C4B63_85g68 – Putative heat shock protein 70 (Hsp70) in Trypanosoma cruzi

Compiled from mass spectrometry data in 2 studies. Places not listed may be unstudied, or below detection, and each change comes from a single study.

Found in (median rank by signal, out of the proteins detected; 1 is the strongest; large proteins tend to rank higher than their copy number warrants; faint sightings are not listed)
- cultured cells (Trypanosoma cruzi with Rattus norvegicus): rank 940 of 3100 (1 study)
- trypomastigotes: rank 960 of 2300 (1 study)
- cultured cells: rank 1300 of 3200 (1 study)

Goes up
- cell-derived trypomastigotes vs epimastigotes, in Trypanosoma cruzi Sylvio X10 cell culture-derived trypomastigotes from infected H9-C2 cardiomyocyte cultures vs Trypanosoma cruzi Sylvio X10 epimastigotes from axenic culture: 1.9× (n=4)

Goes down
- metacyclic trypomastigotes vs epimastigotes, in Trypanosoma cruzi Sylvio X10 metacyclic trypomastigotes purified from culture vs Trypanosoma cruzi Sylvio X10 epimastigotes from axenic culture: 1.3× (n=4)